## Anionic phospholipids, BMP and fatty acids in wild-type mouse brain tissue (negative mode)

Cortex and hippocampus from saline-perfused wild-type mice were profiled with a targeted negative-mode LC-MS/MS lipid panel. The panel includes bis(monoacylglycero)phosphate (BMP), an anionic phospholipid found mainly in late endosomes and lysosomes, where it helps enzymes such as glucocerebrosidase break down lipids.

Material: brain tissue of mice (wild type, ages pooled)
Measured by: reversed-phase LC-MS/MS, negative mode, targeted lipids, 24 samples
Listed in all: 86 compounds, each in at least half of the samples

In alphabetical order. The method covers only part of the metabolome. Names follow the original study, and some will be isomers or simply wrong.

Arachidonic acid
BMP 16:0_18:1
BMP 16:0_20:4
BMP 16:1_16:1
BMP 18:0_18:1
BMP 18:0_20:4
BMP 18:1_18:1
BMP 20:4_20:4
BMP 22:6_22:6
Cholesterol sulfate
CL 72:6
CL 72:7
CL 72:8
CL 72:8;O2
CL 74:9
DHA
EPA
GD1 d36:1
GD3 d36:1
GQ1b d36:1
Hemi-BMP 18:1_18:1_16:0
Hemi-BMP 18:1_18:1_18:0
Hemi-BMP 18:1_18:1_18:1
Hemi-BMP 22:6_22:6_16:0
Hemi-BMP 22:6_22:6_18:0
Hemi-BMP 22:6_22:6_18:1
Hemi-BMP 22:6_22:6_22:6
Linoleic acid
LPE 16:0
LPE 18:0
LPG 16:0
LPG 18:0
LPG 18:1
LPG 20:4
LPG 22:6
LPI 16:0
LPI 18:0
Oleic acid
PA 16:0_18:1
PA 18:0_18:1
PA 18:0_20:4
PA 18:1_18:1
Palmitic acid
Palmitoleic acid
PE O-16:0/20:4
PE O-16:0/22:6
PE O-18:0/20:4
PE O-18:0/22:6
PE P-16:0/20:4
PE P-16:0/20:5
PE P-16:0/22:4
PE P-16:0/22:6
PE P-18:0/18:1
PE P-18:0/18:2
PE P-18:0/20:4
PE P-18:0/20:5
PE P-18:0/22:6
PE P-18:1/20:4
PE P-18:1/22:6
PEth 16:0_18:1
PG 16:0_18:1
PG 16:0_20:4
PG 18:0_18:1
PG 18:0_20:4
PG 18:1_18:1
PI 16:0_18:1
PI 16:0_20:4
PI 16:0_22:6
PI 18:0_18:1
PI 18:0_20:4
PI 18:0_22:6
PI 18:1_18:1
PI 20:4_20:4
PS 16:0_18:1
PS 16:0_20:4
PS 16:0_22:6
PS 18:0_18:1
PS 18:0_20:4
PS 18:0_22:6
PS 18:1_18:1
PS 22:6_22:6
SHexCer 18:1;O2/18:0
SHexCer 18:1;O2/24:0
SHexCer 18:1;O2/24:1
SHexCer 18:1;O2/24:1;O
Stearic acid

Many ether-linked and plasmalogen phosphatidylethanolamines and the sulfatides (SHexCer) are detected; both are enriched in myelin. Several BMP species and their acylated forms (hemi-BMP) are measured, which mark the lysosomal compartment.